## Culture supernatant proteins of a sorafenib-resistant Staphylococcus aureus NCTC 8325 isolate (second selection), DMSO vehicle [1-312 of 625]

Repeated passaging of S. aureus NCTC 8325 in sub-inhibitory sorafenib gave this independently selected resistant isolate. After 5 h of growth, the bacteria were resuspended at a set density in fresh medium and exposed only to DMSO vehicle for 75 min. Proteins from the filtered supernatant represent what the cells release into the medium.

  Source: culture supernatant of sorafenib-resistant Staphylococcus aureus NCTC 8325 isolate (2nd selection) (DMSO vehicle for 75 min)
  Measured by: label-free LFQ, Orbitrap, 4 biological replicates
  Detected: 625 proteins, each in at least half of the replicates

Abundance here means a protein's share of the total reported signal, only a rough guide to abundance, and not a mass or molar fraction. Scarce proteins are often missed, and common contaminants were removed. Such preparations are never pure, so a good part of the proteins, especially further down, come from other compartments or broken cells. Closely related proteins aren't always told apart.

Gene	Description	Share (%)
ltaS	Lipoteichoic acid synthase	4.5
splB	Serine protease SplB	3.8
tuf	Elongation factor Tu	3.6
isaA	Probable transglycosylase IsaA	3.6
SAOUHSC_00094	Uncharacterized protein SAOUHSC_00094	3.3
hly	Alpha-hemolysin	2.6
SAOUHSC_00897	GP-PDE domain-containing protein	2.5
atl	Bifunctional autolysin	2.1
lipA	Lipase 1	1.5
fusA	Elongation factor G	1.5
SAOUHSC_02979	N-acetylmuramoyl-L-alanine amidase domain-containing protein SAOUHSC_02979	1.5
SAOUHSC_00617	Uncharacterized protein	1.5
eno	Enolase	1.4
SAOUHSC_02171	Staphylokinase	1.3
pflB	Formate acetyltransferase	1.2
SAOUHSC_00818	Thermonuclease	1.2
SAOUHSC_02971	Neutral metalloproteinase	1.1
SAOUHSC_02243	Uncharacterized leukocidin-like protein 2	1.1
sucC	Succinate--CoA ligase [ADP-forming] subunit beta	1
sbi	Immunoglobulin-binding protein Sbi	0.98
splD	Serine protease SplD	0.98
SAOUHSC_00671	Probable autolysin SsaALP	0.98
SAOUHSC_00918	Truncated MHC class II analog protein	0.89
SAOUHSC_00284	5'-nucleotidase, lipoprotein e(P4) family	0.88
SAOUHSC_01490	DNA-binding protein HU, putative	0.86
ssaA2	Staphylococcal secretory antigen ssaA2	0.81
ahpC	Alkyl hydroperoxide reductase C	0.81
rocA	1-pyrroline-5-carboxylate dehydrogenase	0.69
lip2	Lipase 2	0.68
fda	Fructose-bisphosphate aldolase class 1	0.66
fhs	Formate--tetrahydrofolate ligase	0.65
SAOUHSC_01043	Dihydrolipoyl dehydrogenase	0.65
SAOUHSC_01041	Pyruvate dehydrogenase E1 component subunit beta	0.62
SAOUHSC_00795	Glyceraldehyde-3-phosphate dehydrogenase	0.57
ldh2	L-lactate dehydrogenase 2	0.56
adh	Alcohol dehydrogenase	0.56
SAOUHSC_00574	Phosphate acetyltransferase	0.55
dnaK	Chaperone protein DnaK	0.54
scn	Staphylococcal complement inhibitor	0.48
SAOUHSC_01218	Succinyl-CoA ligase	0.45
sspB	Staphopain B	0.45
hysA	Hyaluronate lyase	0.45
tsf	Elongation factor Ts	0.45
SAOUHSC_01287	Glutamine synthetase	0.45
sdrC	Serine-aspartate repeat-containing protein C	0.44
rpoC	DNA-directed RNA polymerase subunit beta'	0.44
SAOUHSC_01337	Transketolase	0.43
SAOUHSC_01114	Fibrinogen-binding protein	0.43
SAOUHSC_02161	MHC class II analog protein	0.42
rplY	50S ribosomal protein L25	0.42
SAOUHSC_02381	Ferritin/DPS domain-containing protein	0.42
SAOUHSC_02366	Fructose-bisphosphate aldolase	0.42
rplL	Large ribosomal subunit protein bL12	0.42
SAOUHSC_02241	Uncharacterized leukocidin-like protein 1	0.41
SAOUHSC_01347	Aconitate hydratase	0.4
chp	Chemotaxis inhibitory protein	0.4
SAOUHSC_01042	Dihydrolipoamide acetyltransferase component of pyruvate dehydrogenase complex	0.39
rplU	Large ribosomal subunit protein bL21	0.38
SAOUHSC_01040	Pyruvate dehydrogenase E1 component subunit alpha	0.37
SAOUHSC_02043	Phage head protein, putative	0.37
sspP	Staphopain A	0.36
rocD	Ornithine aminotransferase	0.36
SAOUHSC_00895	Glutamate dehydrogenase	0.34
splA	Serine protease SplA	0.33
splC	Serine protease SplC	0.32
groEL	Chaperonin GroEL	0.32
rplO	Large ribosomal subunit protein uL15	0.32
pgi	Glucose-6-phosphate isomerase	0.31
aldA	Putative aldehyde dehydrogenase AldA	0.3
rpsF	Small ribosomal subunit protein bS6	0.3
guaB	Inosine-5'-monophosphate dehydrogenase	0.29
SAOUHSC_01901	Transaldolase	0.29
rpoB	DNA-directed RNA polymerase subunit beta	0.29
tpiA	Triosephosphate isomerase	0.29
SAOUHSC_00634	ABC transporter, substrate-binding protein, putative	0.29
SAOUHSC_01493	Small ribosomal subunit protein bS1	0.28
tig	Trigger factor	0.28
rplC	Large ribosomal subunit protein uL3	0.27
SAOUHSC_01819	Putative universal stress protein SAOUHSC_01819	0.27
pgk	Phosphoglycerate kinase	0.26
SAOUHSC_00532	Putative pyridoxal phosphate-dependent acyltransferase	0.26
pyk	Pyruvate kinase	0.26
SAOUHSC_01029	Phosphoenolpyruvate-protein phosphotransferase	0.26
rpsI	Small ribosomal subunit protein uS9	0.26
rplK	Large ribosomal subunit protein uL11	0.26
pdp	Pyrimidine-nucleoside phosphorylase	0.25
SAOUHSC_00256	Peptidase C51 domain-containing protein	0.25
splF	Serine protease SplF	0.24
rplJ	Large ribosomal subunit protein uL10	0.24
hlgB	Gamma-hemolysin component B	0.24
ldh1	L-lactate dehydrogenase 1	0.23
hlgC	Gamma-hemolysin component C	0.23
esaA	Type VII secretion system accessory factor EsaA	0.23
gcvT	Aminomethyltransferase	0.23
SAOUHSC_00400	FKLRK protein	0.23
SAOUHSC_01605	6-phosphogluconate dehydrogenase, decarboxylating	0.23
rplA	Large ribosomal subunit protein uL1	0.22
rplF	Large ribosomal subunit protein uL6	0.22
prsA	Foldase protein PrsA	0.22
SAOUHSC_02577	Putative 2-hydroxyacid dehydrogenase SAOUHSC_02577	0.22
ackA	Acetate kinase	0.21
rpsB	Small ribosomal subunit protein uS2	0.21
rplQ	Large ribosomal subunit protein bL17	0.21
rpoA	DNA-directed RNA polymerase subunit alpha	0.21
SAOUHSC_01064	Pyruvate carboxylase	0.21
sdrD	Serine-aspartate repeat-containing protein D	0.21
glmS	Glutamine--fructose-6-phosphate aminotransferase [isomerizing]	0.21
rplE	Large ribosomal subunit protein uL5	0.21
sasF	Surface protein F	0.2
serS	Serine--tRNA ligase	0.2
deoD	Purine nucleoside phosphorylase DeoD-type	0.2
upp	Uracil phosphoribosyltransferase	0.19
mqo	Probable malate:quinone oxidoreductase	0.19
atpD	ATP synthase subunit beta	0.19
SAOUHSC_00906	Uncharacterized protein SAOUHSC_00906	0.19
sodA	Superoxide dismutase [Mn] 1	0.19
rplM	Large ribosomal subunit protein uL13	0.19
asp23	Alkaline shock protein 23	0.18
rpsP	Small ribosomal subunit protein bS16	0.18
odhB	Dihydrolipoyllysine-residue succinyltransferase component of 2-oxoglutarate dehydrogenase complex	0.18
frr	Ribosome-recycling factor	0.18
trxA	Thioredoxin	0.18
SAOUHSC_02071	Single-strand DNA-binding protein, putative	0.17
rplV	Large ribosomal subunit protein uL22	0.17
pckA	Phosphoenolpyruvate carboxykinase (ATP)	0.17
SAOUHSC_00878	Type II NADH:quinone oxidoreductase	0.17
glpK	Glycerol kinase	0.17
katA	Catalase	0.17
ftsZ	Cell division protein FtsZ	0.17
ppaC	Probable manganese-dependent inorganic pyrophosphatase	0.16
pnp	Polyribonucleotide nucleotidyltransferase	0.16
splE	Serine protease SplE	0.16
pyrG	CTP synthase	0.16
SAOUHSC_01199	3-oxoacyl-[acyl-carrier-protein] reductase	0.16
SAOUHSC_01944	DUF4888 domain-containing protein	0.16
gcvH	Glycine cleavage system H protein	0.16
SAOUHSC_02022	Phage tail fiber protein, putative	0.15
SAOUHSC_00717	DM13 domain-containing protein	0.15
ald2	Alanine dehydrogenase 2	0.15
ileS	Isoleucine--tRNA ligase	0.15
SAOUHSC_02860	HMG-CoA synthase, putative	0.15
SAOUHSC_00536	Branched-chain-amino-acid aminotransferase	0.15
rpsE	Small ribosomal subunit protein uS5	0.15
SAOUHSC_00025	Gram-positive cocci surface proteins LPxTG domain-containing protein	0.14
rplB	Large ribosomal subunit protein uL2	0.14
rpsH	Small ribosomal subunit protein uS8	0.14
SAOUHSC_01814	UspA domain-containing protein	0.14
gcvPA	Probable glycine dehydrogenase (decarboxylating) subunit 1	0.14
glpD	Aerobic glycerol-3-phosphate dehydrogenase	0.13
glmM	Phosphoglucosamine mutase	0.13
glyA	Serine hydroxymethyltransferase	0.13
menB	1,4-dihydroxy-2-naphthoyl-CoA synthase	0.13
SAOUHSC_00951	Putative phosphoesterase SAOUHSC_00951	0.13
rpsM	Small ribosomal subunit protein uS13	0.12
plc	1-phosphatidylinositol phosphodiesterase	0.12
atpA	ATP synthase subunit alpha	0.12
odhA	2-oxoglutarate dehydrogenase E1 component	0.12
SAOUHSC_01005	Pesticidal crystal protein Cry22Aa Ig-like domain-containing protein	0.12
acpP	Acyl carrier protein	0.12
gcvPB	Probable glycine dehydrogenase (decarboxylating) subunit 2	0.12
codY	Global transcriptional regulator CodY	0.12
SAOUHSC_00002	DNA polymerase III subunit beta	0.11
rpsG	Small ribosomal subunit protein uS7	0.11
glyQS	Glycine--tRNA ligase	0.11
valS	Valine--tRNA ligase	0.11
isdA	Iron-regulated surface determinant protein A	0.11
infB	Translation initiation factor IF-2	0.11
SAOUHSC_00785	Thioredoxin reductase	0.11
SAOUHSC_00997	Uncharacterized protein SAOUHSC_00997	0.11
SAOUHSC_00113	Aldehyde-alcohol dehydrogenase	0.11
pdxS	Pyridoxal 5'-phosphate synthase subunit PdxS	0.11
rpmD	Large ribosomal subunit protein uL30	0.11
SAOUHSC_02409	Arginase	0.11
clpP	ATP-dependent Clp protease proteolytic subunit	0.11
clpC	ATP-dependent Clp protease ATP-binding subunit ClpC	0.11
gatA	Glutamyl-tRNA(Gln) amidotransferase subunit A	0.11
SAOUHSC_00153	Alpha-keto-acid decarboxylase	0.11
SAOUHSC_00488	Cysteine synthase	0.1
lysS	Lysine--tRNA ligase	0.1
SAOUHSC_00253	Uncharacterized protein	0.1
SAOUHSC_01810	NADP-dependent malic enzyme, putative	0.1
SAOUHSC_02933	Betaine-aldehyde dehydrogenase	0.1
ftnA	Bacterial non-heme ferritin	0.1
hchA	Protein/nucleic acid deglycase HchA	0.1
gatB	Aspartyl/glutamyl-tRNA(Asn/Gln) amidotransferase subunit B	0.1
rplX	Large ribosomal subunit protein uL24	0.1
ahpF	Alkyl hydroperoxide reductase subunit F	0.1
SAOUHSC_02042	Phi Mu50B-like protein	0.1
sl11	Staphylococcal superantigen-like 11	0.1
SAOUHSC_02466	Truncated MHC class II analog protein	0.099
rpsD	Small ribosomal subunit protein uS4	0.099
SAOUHSC_00405	Uncharacterized lipoprotein SAOUHSC_00405	0.096
argS	Arginine--tRNA ligase	0.095
clfA	Clumping factor A	0.094
sle1	N-acetylmuramoyl-L-alanine amidase sle1	0.093
SAOUHSC_02978	Phage infection protein, putative	0.089
SAOUHSC_01430	PTS system glucose-specific EIIA component	0.088
deoC	Deoxyribose-phosphate aldolase	0.087
metG	Methionine--tRNA ligase	0.087
asnS	Asparagine--tRNA ligase	0.086
rplI	Large ribosomal subunit protein bL9	0.086
SAOUHSC_01987	Glucosamine-6-phosphate isomerase	0.086
ftsA	Cell division protein FtsA	0.085
rpmC	Large ribosomal subunit protein uL29	0.085
dltA	D-alanine--D-alanyl carrier protein ligase	0.084
guaA	GMP synthase [glutamine-hydrolyzing]	0.083
SAOUHSC_02044	Conserved hypothetical phage protein	0.083
ndk	Nucleoside diphosphate kinase	0.083
rplD	Large ribosomal subunit protein uL4	0.081
rpsC	Small ribosomal subunit protein uS3	0.081
SAOUHSC_00426	Lipoprotein	0.081
SAOUHSC_02576	Secretory antigen SsaA, putative	0.08
tpx	Probable thiol peroxidase	0.08
recA	Protein RecA	0.079
hemL1	Glutamate-1-semialdehyde 2,1-aminomutase 1	0.079
rnj2	Ribonuclease J 2	0.078
SAOUHSC_01858	tRNA-binding domain-containing protein	0.078
adk	Adenylate kinase	0.077
SAOUHSC_02057	dUTP diphosphatase	0.077
SAOUHSC_01999	thioredoxin-dependent peroxiredoxin	0.077
rsbW	Serine-protein kinase RsbW	0.075
SAOUHSC_01801	Isocitrate dehydrogenase	0.075
SAOUHSC_00074	Periplasmic binding protein, putative	0.074
luxS	S-ribosylhomocysteine lyase	0.074
hpf	Ribosome hibernation promotion factor	0.074
SAOUHSC_00937	Oligopeptidase F	0.073
SAOUHSC_01145	Penicillin-binding protein 1	0.073
SAOUHSC_02708	Gamma-hemolysin h-gamma-ii subunit, putative	0.073
fbp	Fructose-1,6-bisphosphatase class 3	0.073
SAOUHSC_01868	Putative dipeptidase SAOUHSC_01868	0.072
SAOUHSC_01850	Catabolite control protein A	0.072
ebpS	Elastin-binding protein EbpS	0.07
hld	Delta-hemolysin	0.07
nusA	Transcription termination/antitermination protein NusA	0.069
SAOUHSC_01180	Lipoprotein	0.069
pheT	Phenylalanine--tRNA ligase beta subunit	0.069
thrS	Threonine--tRNA ligase	0.069
rplS	Large ribosomal subunit protein bL19	0.069
rplN	Large ribosomal subunit protein uL14	0.067
grpE	Protein GrpE	0.067
mgrA	HTH-type transcriptional regulator MgrA	0.067
clpX	ATP-dependent Clp protease ATP-binding subunit ClpX	0.065
SAOUHSC_00834	Thioredoxin, putative	0.064
SAOUHSC_00742	Ribonucleoside-diphosphate reductase	0.064
arcA	Arginine deiminase	0.064
pfkA	ATP-dependent 6-phosphofructokinase	0.063
SAOUHSC_02423	Probable uridylyltransferase SAOUHSC_02423	0.062
SAOUHSC_00371	General stress protein 17M-like domain-containing protein	0.062
nagD	Acid sugar phosphatase	0.062
rnj1	Ribonuclease J 1	0.061
greA	Transcription elongation factor GreA	0.061
gpmI	2,3-bisphosphoglycerate-independent phosphoglycerate mutase	0.061
SAOUHSC_00553	3-hexulose-6-phosphate synthase	0.06
argF	Ornithine carbamoyltransferase	0.06
oatA	O-acetyltransferase OatA	0.06
SAOUHSC_00851	Iron-sulfur cluster assembly SufBD family protein SAOUHSC_00851	0.06
SAOUHSC_00228	Glycosyltransferase family 2 protein	0.06
rplW	Large ribosomal subunit protein uL23	0.059
ddl	D-alanine--D-alanine ligase	0.058
rpoE	Probable DNA-directed RNA polymerase subunit delta	0.057
SAOUHSC_00204	nitric oxide dioxygenase	0.057
fumC	Fumarate hydratase class II	0.057
SAOUHSC_02047	Phage putative head morphogenesis protein, SPP1 gp7 family domain protein	0.056
rpsK	Small ribosomal subunit protein uS11	0.056
SAOUHSC_01198	Malonyl CoA-acyl carrier protein transacylase	0.056
qoxA	Probable quinol oxidase subunit 2	0.056
SAOUHSC_02036	Phage structural protein, putative	0.056
SAOUHSC_01867	D-alanine aminotransferase	0.055
SAOUHSC_02035	Conserved hypothetical phage protein	0.055
SAOUHSC_01392	ABC transporter, ATP-binding protein, putative	0.054
gltX	Glutamate--tRNA ligase	0.054
SAOUHSC_02073	Conserved hypothetical phage protein	0.054
SAOUHSC_02257	Membrane anchored protein	0.053
rpsQ	Small ribosomal subunit protein uS17	0.053
leuS	Leucine--tRNA ligase	0.053
SAOUHSC_00921	3-oxoacyl-[acyl-carrier-protein] synthase 2	0.052
sodM	Superoxide dismutase [Mn/Fe] 2	0.052
sceD	Probable transglycosylase SceD	0.051
SAOUHSC_02027	SLT orf 129-like protein	0.051
efp	Elongation factor P	0.051
rsbV	Anti-sigma-B factor antagonist	0.05
SAOUHSC_02425	UPF0457 protein SAOUHSC_02425	0.05
clfB	Clumping factor B	0.05
SAOUHSC_01193	Uncharacterized protein SAOUHSC_01193	0.049
SAOUHSC_01584	Uncharacterized protein	0.049
tarI	Ribitol-5-phosphate cytidylyltransferase 1	0.048
nusG	Transcription termination/antitermination protein NusG	0.048
SAOUHSC_00808	DUF5067 domain-containing protein	0.048
purB	Adenylosuccinate lyase	0.047
cdr	Coenzyme A disulfide reductase	0.047
SAOUHSC_00336	Probable acetyl-CoA acyltransferase	0.047
SAOUHSC_02092	Aminopeptidase PepS, putative	0.047
SAOUHSC_01028	Phosphocarrier protein HPr	0.046
prfA	Peptide chain release factor 1	0.045
hutU	Urocanate hydratase	0.044
cntA	Metal-staphylopine-binding protein CntA	0.044
SAOUHSC_01815	UPF0173 metal-dependent hydrolase SAOUHSC_01815	0.044
folD	Bifunctional protein FolD	0.043
SAOUHSC_00192	Coagulase	0.042
zwf	Glucose-6-phosphate 1-dehydrogenase	0.042
SAOUHSC_00535	Uncharacterized epimerase/dehydratase SAOUHSC_00535	0.042
lytM	Glycyl-glycine endopeptidase LytM	0.042
gyrA	DNA gyrase subunit A	0.041
esxA	Type VII secretion system extracellular protein A	0.041
purA	Adenylosuccinate synthetase	0.04
SAOUHSC_00743	ribonucleoside-diphosphate reductase	0.04
SAOUHSC_02150	Thioredoxin family protein	0.04
traP	Signal transduction protein TRAP	0.04
SAOUHSC_01365	Uncharacterized protein	0.039
SAOUHSC_02297	S1 RNA binding domain protein	0.039
rplT	Large ribosomal subunit protein bL20	0.038
SAOUHSC_01427	Probable CtpA-like serine protease	0.038

The serine protease SplB and alpha-hemolysin rank high among released virulence factors, together with the released domain of lipoteichoic acid synthase, IsaA and the autolysin Atl. Cytoplasmic proteins such as elongation factor Tu and glycolytic enzymes are also prominent, which is typical for S. aureus culture supernatants.